Title: Peptidyl-tRNA hydrolase ICT1, mitochondrial (ICT1) in Homo sapiens

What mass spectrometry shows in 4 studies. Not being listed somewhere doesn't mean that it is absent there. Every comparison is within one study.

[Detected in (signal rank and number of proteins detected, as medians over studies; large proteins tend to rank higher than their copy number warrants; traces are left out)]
kidney tubular epithelial cells; rank 3000 of 9200 (1 study)
JSQ-3 cells; rank 2000 of 3300 (1 study)
SQ20B cells; rank 2200 of 3200 (1 study)
giant cell tumor of bone cells; rank 3700 of 7000 (1 study)
bone marrow mesenchymal stem cells; rank 4100 of 7100 (1 study)
osteosarcoma cells; rank 4200 of 7100 (1 study)
osteoblasts; rank 4600 of 7100 (1 study)

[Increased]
human Ff-I01 iPSCs differentiated into hepatocyte-like cells in 2D culture | day 7 of differentiation vs day 0 iPSCs | 1.3-fold (n=3)
human Ff-I01 iPSCs differentiated into hepatocyte-like cells in 2D culture | day 17 of differentiation vs day 0 iPSCs | 1.9-fold (n=2)